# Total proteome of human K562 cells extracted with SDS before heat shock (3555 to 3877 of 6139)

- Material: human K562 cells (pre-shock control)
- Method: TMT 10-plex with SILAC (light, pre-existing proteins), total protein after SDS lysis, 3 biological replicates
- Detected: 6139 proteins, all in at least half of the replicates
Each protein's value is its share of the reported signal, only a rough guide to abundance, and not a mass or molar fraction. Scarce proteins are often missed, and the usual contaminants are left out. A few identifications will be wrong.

- Protoporphyrinogen oxidase (PPOX) [P50336] — 49 ppm
- Actin-histidine N-methyltransferase (SETD3) [Q86TU7] — 49 ppm
- N-acetylglucosamine-6-sulfatase (GNS) [P15586] — 49 ppm
- Sulfatase-modifying factor 2 (SUMF2) [A8MXB9] — 49 ppm
- EH domain-binding protein 1 (EHBP1) [Q8NDI1] — 49 ppm
- Chromodomain-helicase-DNA-binding protein 2 (CHD2) [O14647] — 49 ppm
- Sulfotransferase 1A1 (SULT1A1) [P50225] — 48 ppm
- Bifunctional UDP-N-acetylglucosamine 2-epimerase/N-acetylmannosamine kinase (GNE) [Q9Y223] — 48 ppm
- Myotubularin-related protein 12 (MTMR12) [Q9C0I1] — 48 ppm
- Alpha-centractin (ACTR1A) [P61163] — 48 ppm
- Ankyrin repeat domain-containing protein 27 (ANKRD27) [Q96NW4] — 48 ppm
- Glutathione peroxidase (GPX4) [A0A087WT12] — 48 ppm
- Cyclin-K (CCNK) [O75909] — 48 ppm
- E3 ubiquitin-protein ligase RNF123 (RNF123) [Q5XPI4] — 48 ppm
- Vacuolar protein sorting-associated protein 26B (VPS26B) [Q4G0F5] — 48 ppm
- Nuclear receptor-binding factor 2 (NRBF2) [Q96F24] — 48 ppm
- Activating transcription factor 7-interacting protein 1 (ATF7IP) [Q6VMQ6] — 48 ppm
- Interferon-induced 35 kDa protein (IFI35) [P80217] — 48 ppm
- Zinc finger protein 687 (ZNF687) [Q8N1G0] — 48 ppm
- Aprataxin (APTX) [F8W6G5] — 48 ppm
- Ethylmalonyl-CoA decarboxylase (ECHDC1) [Q9NTX5] — 48 ppm
- Protein NEDD1 (NEDD1) [Q8NHV4] — 48 ppm
- Nucleoside diphosphate kinase homolog 7 (NME7) [Q9Y5B8] — 48 ppm
- Centrosome-associated protein 350 (CEP350) [Q5VT06] — 48 ppm
- 2-iminobutanoate/2-iminopropanoate deaminase (RIDA) [P52758] — 48 ppm
- Vacuolar ATPase assembly integral membrane protein VMA21 (VMA21) [Q3ZAQ7] — 48 ppm
- Muskelin (MKLN1) [Q9UL63] — 48 ppm
- F-box only protein 7 (FBXO7) [Q9Y3I1] — 48 ppm
- Receptor protein serine/threonine kinase (TGFBR1) [B4DY26] — 48 ppm
- Thrombospondin-1 (THBS1) [P07996] — 48 ppm
- Methionine synthase reductase (MTRR) [Q9UBK8] — 48 ppm
- AMP deaminase 3 (AMPD3) [E9PKC5] — 48 ppm
- Ubiquitin carboxyl-terminal hydrolase 19 (USP19) [E7EST9] — 48 ppm
- DNA topoisomerase 3-alpha (TOP3A) [Q13472] — 48 ppm
- Long-chain-fatty-acid--CoA ligase 4 (ACSL4) [O60488] — 48 ppm
- WD repeat domain phosphoinositide-interacting protein 2 (WIPI2) [Q9Y4P8] — 48 ppm
- Dipeptidyl peptidase 2 (DPP7) [Q9UHL4] — 48 ppm
- Steroid receptor RNA activator 1 (SRA1) [Q9HD15] — 47 ppm
- Sestrin-2 (SESN2) [P58004] — 47 ppm
- Mitochondrial chaperone BCS1 (BCS1L) [Q9Y276] — 47 ppm
- Large ribosomal subunit protein bL32m (MRPL32) [Q9BYC8] — 47 ppm
- Suppressor APC domain-containing protein 2 (SAPCD2) [Q86UD0] — 47 ppm
- Small ribosomal subunit protein uS10m (MRPS10) [P82664] — 47 ppm
- Smoothelin (SMTN) [A0A087WVP4] — 47 ppm
- Phospholipid-transporting ATPase (ATP11C) [A0A067XG54] — 47 ppm
- Acyl-CoA-binding domain-containing protein 6 (ACBD6) [Q9BR61] — 47 ppm
- Mitochondrial potassium channel ATP-binding subunit (ABCB8) [Q9NUT2] — 47 ppm
- RNA-binding protein 5 (RBM5) [P52756] — 47 ppm
- Laminin subunit beta-1 (LAMB1) [G3XAI2] — 47 ppm
- Sec1 family domain-containing protein 2 (SCFD2) [Q8WU76] — 47 ppm
- RAF proto-oncogene serine/threonine-protein kinase (RAF1) [H7C155] — 47 ppm
- Mannose-1-phosphate guanylyltransferase regulatory subunit alpha (GMPPA) [Q96IJ6] — 47 ppm
- Interferon regulatory factor 3 (IRF3) [M0QYT9] — 47 ppm
- Myosin-14 (MYH14) [Q7Z406] — 47 ppm
- E3 ubiquitin-protein ligase CBL (CBL) [P22681] — 47 ppm
- TSC22 domain family protein 2 (TSC22D2) [O75157] — 47 ppm
- Transmembrane protein 245 (TMEM245) [Q9H330] — 47 ppm
- Acyl-coenzyme A thioesterase MBLAC2 (MBLAC2) [Q68D91] — 47 ppm
- Zinc finger X-chromosomal protein (ZFX) [E9PEP7] — 47 ppm
- NADH dehydrogenase [ubiquinone] flavoprotein 2, mitochondrial (NDUFV2) [E7EPT4] — 47 ppm
- Thioredoxin domain-containing protein 17 (TXNDC17) [Q9BRA2] — 47 ppm
- Snf2 related CREBBP activator protein (A0A0C4DFX4) — 47 ppm, seen in 2 of 3
- Sideroflexin-2 (SFXN2) [Q96NB2] — 47 ppm
- GMP reductase 1 (GMPR) [P36959] — 47 ppm
- Cathepsin L2 (CTSV) [O60911] — 47 ppm
- Selenide, water dikinase 1 (SEPHS1) [P49903] — 47 ppm
- Kinesin-like protein KIF1B (KIF1B) [A0A087WWA3] — 47 ppm
- Gem-associated protein 2 (GEMIN2) [O14893] — 47 ppm
- Glycogen synthase kinase-3 alpha (GSK3A) [P49840] — 47 ppm
- Mitochondrial import inner membrane translocase subunit Tim17-B (TIMM17B) [O60830] — 47 ppm
- Solute carrier family 25 member 32 (SLC25A32) [Q9H2D1] — 47 ppm
- N-alpha-acetyltransferase 20 (NAA20) [P61599] — 47 ppm
- RAD50-interacting protein 1 (RINT1) [Q6NUQ1] — 46 ppm
- MTOR-associated protein MEAK7 (MEAK7) [Q6P9B6] — 46 ppm
- Calmodulin-regulated spectrin-associated protein 1 (CAMSAP1) [Q5T5Y3] — 46 ppm
- Vacuolar protein-sorting-associated protein 25 (VPS25) [K7EKV4] — 46 ppm
- Endonuclease domain-containing 1 protein (ENDOD1) [O94919] — 46 ppm
- Semaphorin-4C (SEMA4C) [Q9C0C4] — 46 ppm
- LIM domain-binding protein 1 (LDB1) [Q86U70] — 46 ppm
- Serine/threonine-protein phosphatase 4 catalytic subunit (PPP4C) [P60510] — 46 ppm
- Sorbin and SH3 domain-containing protein 1 (SORBS1) [Q9BX66] — 46 ppm
- E3 ubiquitin-protein ligase RING1 (RING1) [Q06587] — 46 ppm
- Nuclear envelope pore membrane protein POM 121C (POM121C) [A8CG34] — 46 ppm
- Prefoldin subunit 5 (PFDN5) [H3BMQ1] — 46 ppm
- Type II inositol 1,4,5-trisphosphate 5-phosphatase (INPP5B) [E7ESY0] — 46 ppm
- Mannose-6-phosphate isomerase (MPI) [H3BPB8] — 46 ppm
- Son of sevenless homolog 1 (SOS1) [G5E9C8] — 46 ppm
- Peroxisomal biogenesis factor 3 (PEX3) [P56589] — 46 ppm
- CUGBP Elav-like family member 2 (CELF2) [O95319] — 46 ppm
- Sentrin-specific protease 1 (SENP1) [Q9P0U3] — 46 ppm
- Anaphase-promoting complex subunit 10 (ANAPC10) [Q9UM13] — 46 ppm
- Disabled homolog 2 (DAB2) [P98082] — 46 ppm
- Centrin-2 (CETN2) [P41208] — 46 ppm
- Transmembrane and ubiquitin-like domain-containing protein 1 (TMUB1) [C9JCW7] — 46 ppm
- Protein kintoun (DNAAF2) [Q9NVR5] — 46 ppm
- Small ribosomal subunit protein uS12m (MRPS12) [O15235] — 46 ppm
- PHD finger protein 20-like protein 1 (PHF20L1) [A0A0A0MQS0] — 46 ppm
- Protein kinase C (PRKCQ) [A0A087X0I9] — 46 ppm
- Non-canonical poly(A) RNA polymerase PAPD5 (PAPD5) [H3BQM0] — 46 ppm
- Serine/threonine-protein kinase 38 (STK38) [Q15208] — 46 ppm
- DNA replication ATP-dependent helicase/nuclease DNA2 (DNA2) [F8VR31] — 46 ppm
- Sodium-dependent phosphate transporter 1 (SLC20A1) [Q8WUM9] — 46 ppm
- Septin 6, isoform CRA_b (SEPT6) [B1AMS2] — 46 ppm
- H/ACA ribonucleoprotein complex subunit 3 (NOP10) [Q9NPE3] — 46 ppm
- Prostaglandin reductase 2 (PTGR2) [Q8N8N7] — 46 ppm
- Importin subunit alpha-4 (KPNA3) [O00505] — 46 ppm
- Tyrosine-protein kinase transmembrane receptor ROR2 (ROR2) [Q01974] — 46 ppm
- Pumilio homolog 2 (PUM2) [Q8TB72] — 46 ppm
- Endonuclease G, mitochondrial (ENDOG) [Q14249] — 46 ppm
- NF-X1-type zinc finger protein NFXL1 (NFXL1) [Q6ZNB6] — 46 ppm
- Dynein light chain 1, cytoplasmic (DYNLL1) [P63167] — 46 ppm
- Kinesin light chain 4 (KLC4) [Q9NSK0] — 46 ppm
- Na(+)/H(+) exchange regulatory cofactor NHE-RF2 (NHERF2) [Q15599] — 46 ppm
- Receptor-type tyrosine-protein phosphatase alpha (PTPRA) [P18433] — 46 ppm
- Etoposide-induced protein 2.4 homolog (EI24) [O14681] — 45 ppm
- Carbonic anhydrase 1 (CA1) [E5RHP7] — 45 ppm
- ADP-ribosylation factor-like protein 8A (ARL8A) [Q96BM9] — 45 ppm
- NADH dehydrogenase [ubiquinone] 1 alpha subcomplex subunit 13 (NDUFA13) [B4DEZ3] — 45 ppm
- Casein kinase I isoform alpha (CSNK1A1) [P48729] — 45 ppm
- Vacuolar-sorting protein SNF8 (SNF8) [Q96H20] — 45 ppm
- Ubiquitin-conjugating enzyme E2 R1 (CDC34) [P49427] — 45 ppm
- Ribonucleoside-diphosphate reductase subunit M2 B (RRM2B) [H0YAV1] — 45 ppm
- ER membrane protein complex subunit 6 (EMC6) [Q9BV81] — 45 ppm
- Abscission/NoCut checkpoint regulator (ZFYVE19) [H3BRF9] — 45 ppm
- Ribose-phosphate pyrophosphokinase 1 (PRPS1) [P60891] — 45 ppm
- Transporter (SLC6A6) [A0A087WY96] — 45 ppm
- Protein misato homolog 1 (MSTO1) [Q9BUK6] — 45 ppm
- WD repeat domain phosphoinositide-interacting protein 3 (WDR45B) [Q5MNZ6] — 45 ppm
- Torsin-1A (TOR1A) [O14656] — 45 ppm
- MIF4G domain-containing protein (MIF4GD) [A9UHW6] — 45 ppm
- E3 ubiquitin-protein ligase TRIM11 (TRIM11) [Q96F44] — 45 ppm
- Geranylgeranyl transferase type-1 subunit beta (PGGT1B) [P53609] — 45 ppm
- Auxilin (DNAJC6) [O75061] — 45 ppm
- Membrane cofactor protein (CD46) [P15529] — 45 ppm
- UBX domain-containing protein 6 (UBXN6) [K7EP32] — 45 ppm
- Lysophospholipase D GDPD1 (GDPD1) [Q8N9F7] — 45 ppm
- GPI-anchor transamidase (PIGK) [Q92643] — 45 ppm
- Ubiquitin-conjugating enzyme E2 variant 1 (UBE2V1) [Q13404] — 45 ppm
- Regulator of G-protein signaling 10 (RGS10) [O43665] — 45 ppm, seen in 2 of 3
- General transcription factor IIH subunit 3 (GTF2H3) [F5GWD3] — 45 ppm
- Metal transporter CNNM3 (CNNM3) [Q8NE01] — 45 ppm
- Enoyl-[acyl-carrier-protein] reductase, mitochondrial (MECR) [Q9BV79] — 45 ppm
- E3 ubiquitin-protein ligase UBR1 (UBR1) [Q8IWV7] — 45 ppm
- Small ribosomal subunit protein uS14m (MRPS14) [O60783] — 45 ppm
- 28S ribosomal protein S18a, mitochondrial (MRPS18A) [Q5QPA5] — 45 ppm
- NADH dehydrogenase [ubiquinone] 1 beta subcomplex subunit 11, mitochondrial (NDUFB11) [Q9NX14] — 45 ppm
- Ras-related GTP-binding protein C (RRAGC) [Q9HB90] — 45 ppm
- Vesicle transport protein SFT2C (SFT2D3) [Q587I9] — 44 ppm
- Hephaestin (HEPH) [A0A0C4DG76] — 44 ppm
- Propionyl-CoA carboxylase beta chain, mitochondrial (PCCB) [C9JQS9] — 44 ppm
- PIN2/TERF1-interacting telomerase inhibitor 1 (PINX1) [Q96BK5] — 44 ppm
- Protein phosphatase EYA3 (EYA3) [Q99504] — 44 ppm
- Oxidation resistance protein 1 (OXR1) [Q8N573] — 44 ppm
- NADH dehydrogenase [ubiquinone] 1 alpha subcomplex assembly factor 3 (NDUFAF3) [Q9BU61] — 44 ppm
- Lysosomal Pro-X carboxypeptidase (PRCP) [P42785] — 44 ppm
- ER membrane protein complex subunit 3 (EMC3) [Q9P0I2] — 44 ppm
- Transportin-2 (TNPO2) [O14787] — 44 ppm
- Diphthamide biosynthesis protein 1 (DPH1) [I3L1H5] — 44 ppm
- BET1-like protein (BET1L) [Q9NYM9] — 44 ppm
- Bone marrow stromal antigen 2 (BST2) [Q10589] — 44 ppm
- Cartilage oligomeric matrix protein (COMP) [G3XAP6] — 44 ppm
- Autophagy protein 5 (ATG5) [Q9H1Y0] — 44 ppm
- Glutamine and serine-rich protein 1 (QSER1) [Q2KHR3] — 44 ppm
- Protein FAM133B (FAM133B) [G3XAI9] — 44 ppm
- Probable bifunctional dTTP/UTP pyrophosphatase/methyltransferase protein (ASMTL) [O95671] — 44 ppm
- Huntingtin (HTT) [P42858] — 44 ppm
- COBW domain-containing protein 2 (ZNG1B) [C9J3G2] — 44 ppm
- Mediator of RNA polymerase II transcription subunit 4 (MED4) [Q9NPJ6] — 44 ppm
- Ribonuclease T2 (RNASET2) [A0A087WZM2] — 44 ppm
- LIM domain-containing protein 1 (LIMD1) [Q9UGP4] — 44 ppm
- RNA-binding protein 33 (RBM33) [H0Y3K4] — 44 ppm
- DNA replication complex GINS protein SLD5 (GINS4) [Q9BRT9] — 44 ppm
- 52 kDa repressor of the inhibitor of the protein kinase (THAP12) [O43422] — 44 ppm
- Apoptosis-associated speck-like protein containing a CARD (PYCARD) [Q9ULZ3] — 44 ppm
- Electron transfer flavoprotein-ubiquinone oxidoreductase, mitochondrial (ETFDH) [Q16134] — 44 ppm
- NFU1 iron-sulfur cluster scaffold homolog, mitochondrial (NFU1) [C9J8Q1] — 44 ppm
- Glycerol-3-phosphate dehydrogenase 1-like protein (GPD1L) [Q8N335] — 44 ppm
- Serine/threonine-protein kinase LATS1 (LATS1) [O95835] — 44 ppm
- Acidic fibroblast growth factor intracellular-binding protein (FIBP) [E9PSD3] — 44 ppm
- D-ribitol-5-phosphate cytidylyltransferase (CRPPA) [A4D126] — 44 ppm
- Cullin-associated NEDD8-dissociated protein 2 (CAND2) [O75155] — 44 ppm
- Ras-related protein Rab-31 (RAB31) [Q13636] — 44 ppm
- Integrator complex subunit 10 (INTS10) [Q9NVR2] — 43 ppm
- cAMP-dependent protein kinase type I-beta regulatory subunit (PRKAR1B) [P31321] — 43 ppm
- MAU2 chromatid cohesion factor homolog (MAU2) [Q9Y6X3] — 43 ppm
- [F-actin]-monooxygenase MICAL3 (MICAL3) [Q7RTP6] — 43 ppm
- Zinc finger HIT domain-containing protein 2 (ZNHIT2) [Q9UHR6] — 43 ppm
- Epithelial cell adhesion molecule (EPCAM) [B5MCA4] — 43 ppm
- Peregrin (BRPF1) [P55201] — 43 ppm
- Ribonuclease 3 (DROSHA) [Q9NRR4] — 43 ppm
- Small ribosomal subunit protein mS40 (MRPS18B) [Q9Y676] — 43 ppm
- Nischarin (NISCH) [Q9Y2I1] — 43 ppm
- Neurofibromin (NF1) [P21359] — 43 ppm
- Copper transport protein ATOX1 (ATOX1) [E5RGN3] — 43 ppm
- U6 snRNA-associated Sm-like protein LSm5 (LSM5) [Q9Y4Y9] — 43 ppm
- HEAT repeat-containing protein 6 (HEATR6) [A0A087WXZ7] — 43 ppm
- Centrosomal protein of 131 kDa (CEP131) [Q9UPN4] — 43 ppm
- Diphosphoinositol polyphosphate phosphohydrolase 1 (NUDT3) [O95989] — 43 ppm
- Centrosomal protein of 44 kDa (CEP44) [Q9C0F1] — 43 ppm
- Phosphorylase b kinase regulatory subunit alpha, liver isoform (PHKA2) [P46019] — 43 ppm
- Protein RER1 (RER1) [A0A0A0MR06] — 43 ppm
- GPN-loop GTPase 1 (GPN1) [Q9HCN4] — 43 ppm
- Pre-rRNA-processing protein TSR2 homolog (TSR2) [Q969E8] — 43 ppm
- Macoilin (MACO1) [Q8N5G2] — 43 ppm
- Large ribosomal subunit protein mL49 (MRPL49) [Q13405] — 43 ppm
- L-2-hydroxyglutarate dehydrogenase, mitochondrial (L2HGDH) [Q9H9P8] — 43 ppm
- Zinc finger CCHC domain-containing protein 3 (ZCCHC3) [Q9NUD5] — 43 ppm
- Pseudouridylate synthase TRUB1 (TRUB1) [Q8WWH5] — 43 ppm
- Apoptosis regulator BAX (BAX) [Q07812] — 43 ppm
- Stonin-2 (STON2) [Q8WXE9] — 42 ppm
- Actin-related protein 5 (ACTR5) [Q9H9F9] — 42 ppm
- Reduced folate transporter (SLC19A1) [P41440] — 42 ppm
- Breast cancer anti-estrogen resistance protein 1 (BCAR1) [P56945] — 42 ppm
- Zinc finger protein 384 (ZNF384) [Q8TF68] — 42 ppm
- Plexin-B2 (PLXNB2) [O15031] — 42 ppm
- Solute carrier family 35 member B1 (SLC35B1) [P78383] — 42 ppm
- WW domain-binding protein 2 (WBP2) [A6NG10] — 42 ppm
- Transcription factor 12 (TCF12) [Q99081] — 42 ppm
- Glutamine amidotransferase-like class 1 domain-containing protein 1 (GATD1) [Q8NB37] — 42 ppm
- Cytosolic iron-sulfur assembly component 3 (CIAO3) [Q9H6Q4] — 42 ppm
- DNA replication complex GINS protein PSF2 (GINS2) [Q9Y248] — 42 ppm
- Oligoribonuclease, mitochondrial (REXO2) [F5GYG5] — 42 ppm
- Golgi integral membrane protein 4 (GOLIM4) [F8W785] — 42 ppm
- Serine/threonine-protein kinase TAO1 (TAOK1) [Q7L7X3] — 42 ppm
- GH3 domain-containing protein (GHDC) [Q8N2G8] — 42 ppm
- Caspase recruitment domain-containing protein 9 (CARD9) [Q9H257] — 42 ppm
- Type-1 angiotensin II receptor-associated protein (AGTRAP) [Q6RW13] — 42 ppm
- Homer protein homolog 1 (HOMER1) [Q86YM7] — 42 ppm
- Autophagy-related protein 2 homolog B (ATG2B) [Q96BY7] — 42 ppm
- Thyroid transcription factor 1-associated protein 26 (CCDC59) [Q9P031] — 42 ppm
- DET1- and DDB1-associated protein 1 (DDA1) [Q9BW61] — 42 ppm
- Protein fem-1 homolog B (FEM1B) [Q9UK73] — 42 ppm
- WD repeat-containing protein 37 (WDR37) [Q9Y2I8] — 42 ppm
- Phosphatase and actin regulator 4 (PHACTR4) [Q8IZ21] — 42 ppm
- Integrator complex subunit 14 (INTS14) [B4DJL6] — 42 ppm
- Ubiquitin carboxyl-terminal hydrolase 22 (USP22) [Q9UPT9] — 42 ppm
- Serine/threonine-protein kinase Nek7 (NEK7) [Q8TDX7] — 42 ppm
- Protein FAM162A (FAM162A) [F8W7Q4] — 42 ppm
- GTP-binding protein 2 (GTPBP2) [Q9BX10] — 42 ppm
- F-box and leucine-rich repeat protein 20, isoform CRA_a (FBXL20) [J3KTA1] — 42 ppm
- Vesicle transport through interaction with t-SNAREs homolog 1B (VTI1B) [Q9UEU0] — 42 ppm
- Transmembrane protein 70, mitochondrial (TMEM70) [Q9BUB7] — 42 ppm
- Eukaryotic translation initiation factor 2-alpha kinase 1 (EIF2AK1) [Q9BQI3] — 42 ppm
- RISC-loading complex subunit TARBP2 (TARBP2) [Q15633] — 42 ppm
- Tumor necrosis factor alpha-induced protein 2 (TNFAIP2) [Q03169] — 42 ppm
- Suppression of tumorigenicity 7, isoform CRA_d (ST7) [B7Z4L1] — 42 ppm
- Zinc finger protein 143 (ZNF143) [E7EN86] — 42 ppm
- Protein mono-ADP-ribosyltransferase PARP12 (PARP12) [Q9H0J9] — 42 ppm
- 5'-deoxynucleotidase HDDC2 (HDDC2) [Q7Z4H3] — 42 ppm
- Protein unc-13 homolog B (UNC13B) [A0A0U1RRL2] — 42 ppm
- Kinetochore-associated protein NSL1 homolog (NSL1) [Q96IY1] — 42 ppm
- BRISC and BRCA1-A complex member 2 (BABAM2) [Q9NXR7] — 42 ppm
- Pseudouridine-5'-phosphatase (PUDP) [E7EVH9] — 41 ppm
- E3 ubiquitin-protein ligase TRIM65 (TRIM65) [Q6PJ69] — 41 ppm
- Ubiquinol-cytochrome c reductase complex assembly factor 6 (UQCC6) [Q69YU5] — 41 ppm
- Non-structural maintenance of chromosomes element 3 homolog (NSMCE3) [Q96MG7] — 41 ppm
- Sacsin (SACS) [Q9NZJ4] — 41 ppm
- tRNA selenocysteine 1-associated protein 1 (TRNAU1AP) [Q9NX07] — 41 ppm
- Phosphatidylinositol 4-kinase type 2-alpha (PI4K2A) [Q9BTU6] — 41 ppm
- Phospholipid transfer protein C2CD2L (C2CD2L) [O14523] — 41 ppm
- PDZ and LIM domain protein 4 (PDLIM4) [P50479] — 41 ppm
- Probable ATP-dependent RNA helicase DHX40 (DHX40) [Q8IX18] — 41 ppm
- Terminal uridylyltransferase 7 (TUT7) [Q5VYS8] — 41 ppm
- Syntaxin-18 (STX18) [D6RF48] — 41 ppm
- Ester hydrolase C11orf54 (C11ORF54) [A0A087WT99] — 41 ppm
- Collagen alpha-2(I) chain (COL1A2) [A0A087WTA8] — 41 ppm
- Cytochrome c oxidase subunit 6B1 (COX6B1) [P14854] — 41 ppm
- B-cell lymphoma/leukemia 10 (BCL10) [A0A087WWW9] — 41 ppm
- Molybdopterin synthase catalytic subunit (MOCS2) [O96007] — 41 ppm
- Nuclear factor 1 C-type (NFIC) [P08651] — 41 ppm
- Guanine nucleotide-binding protein G(I)/G(S)/G(T) subunit beta-2 (GNB2) [P62879] — 41 ppm
- G2 and S phase-expressed protein 1 (GTSE1) [Q9NYZ3] — 41 ppm
- Leucine-rich repeat and calponin homology domain-containing protein 4 (LRCH4) [O75427] — 41 ppm
- E3 ubiquitin-protein ligase ARIH2 (ARIH2) [O95376] — 41 ppm
- Plasma membrane calcium-transporting ATPase 4 (ATP2B4) [P23634] — 41 ppm
- S1 RNA-binding domain-containing protein 1 (SRBD1) [Q8N5C6] — 41 ppm
- Homeobox protein Hox-B4 (HOXB4) [P17483] — 41 ppm
- ERI1 exoribonuclease 3 (ERI3) [H0Y4B0] — 41 ppm
- Cytoplasmic protein NCK2 (NCK2) [O43639] — 41 ppm
- U6 snRNA-associated Sm-like protein LSm1 (LSM1) [O15116] — 41 ppm
- CDP-diacylglycerol--inositol 3-phosphatidyltransferase (CDIPT) [O14735] — 41 ppm
- Terminal uridylyltransferase 4 (TUT4) [Q5TAX3] — 41 ppm
- Microtubule-associated protein RP/EB family member 3 (MAPRE3) [Q9UPY8] — 41 ppm
- Histone deacetylase (HDAC7) [J3KPH8] — 41 ppm
- Peroxisomal NADH pyrophosphatase NUDT12 (NUDT12) [E7EM93] — 40 ppm
- DNA replication complex GINS protein PSF3 (GINS3) [Q9BRX5] — 40 ppm
- Pre-mRNA-splicing factor 18 (PRPF18) [Q99633] — 40 ppm
- Reactive oxygen species modulator 1 (ROMO1) [P60602] — 40 ppm
- U6 snRNA-associated Sm-like protein LSm3 (LSM3) [P62310] — 40 ppm
- Myotubularin-related protein 1 (MTMR1) [F8WA39] — 40 ppm
- Peptidyl-prolyl cis-trans isomerase FKBP14 (FKBP14) [F8WBZ0] — 40 ppm
- Myeloid-associated differentiation marker (MYADM) [Q96S97] — 40 ppm
- Protein diaphanous homolog 3 (DIAPH3) [Q9NSV4] — 40 ppm
- Mevalonate kinase (MVK) [F5H8H2] — 40 ppm
- Protein Mis18-beta (OIP5) [O43482] — 40 ppm
- 6-phosphofructo-2-kinase/fructose-2,6-bisphosphatase 4 (PFKFB4) [Q16877] — 40 ppm
- Guanine nucleotide-binding protein subunit alpha-13 (GNA13) [Q14344] — 40 ppm
- Mediator of RNA polymerase II transcription subunit 20 (MED20) [A0A087X1F4] — 40 ppm
- Chromodomain-helicase-DNA-binding protein 7 (CHD7) [Q9P2D1] — 40 ppm
- Torsin-1B (TOR1B) [O14657] — 40 ppm
- Large ribosomal subunit protein uL30m (MRPL30) [Q8TCC3] — 40 ppm
- Cleavage and polyadenylation specificity factor subunit 4 (CPSF4) [O95639] — 40 ppm
- Ribosomal oxygenase 2 (RIOX2) [Q8IUF8] — 40 ppm
- Integrin alpha-5 (ITGA5) [P08648] — 40 ppm
- Beclin-1 (BECN1) [Q14457] — 40 ppm
- Dual specificity mitogen-activated protein kinase kinase 4 (MAP2K4) [P45985] — 40 ppm
- Putative ATP-dependent RNA helicase DHX57 (DHX57) [Q6P158] — 40 ppm
- Protein FAM118B (FAM118B) [E9PMJ2] — 40 ppm
- CSC1-like protein 2 (TMEM63B) [H0YCP6] — 40 ppm
- Alpha-globin transcription factor CP2 (TFCP2) [F8VWL0] — 40 ppm
- Dual specificity mitogen-activated protein kinase kinase 7 (MAP2K7) [O14733] — 40 ppm
- Dehydrogenase/reductase SDR family member 4 (DHRS4) [Q9BTZ2] — 40 ppm
- General transcription factor 3C polypeptide 3 (GTF3C3) [Q9Y5Q9] — 40 ppm
- Deoxyribose-phosphate aldolase (DERA) [E9PPM8] — 40 ppm
- Sulfhydryl oxidase (QSOX2) [A0A087X176] — 40 ppm
- Ras-related protein Rab-32 (RAB32) [Q13637] — 40 ppm
- Trafficking protein particle complex subunit 13 (TRAPPC13) [A5PLN9] — 40 ppm
- NADH dehydrogenase [ubiquinone] 1 alpha subcomplex subunit 12 (NDUFA12) [Q9UI09] — 40 ppm
- Zinc finger and BTB domain-containing protein 11 (ZBTB11) [O95625] — 39 ppm
- E3 ubiquitin-protein ligase RNF169 (RNF169) [Q8NCN4] — 39 ppm
- CDK-activating kinase assembly factor MAT1 (MNAT1) [P51948] — 39 ppm
- ATPase, H+ transporting, lysosomal accessory protein 1, isoform CRA_c (ATP6AP1) [A0A0C4DGX8] — 39 ppm
- Guanine nucleotide-binding protein G(i) subunit alpha-2 (GNAI2) [P04899] — 39 ppm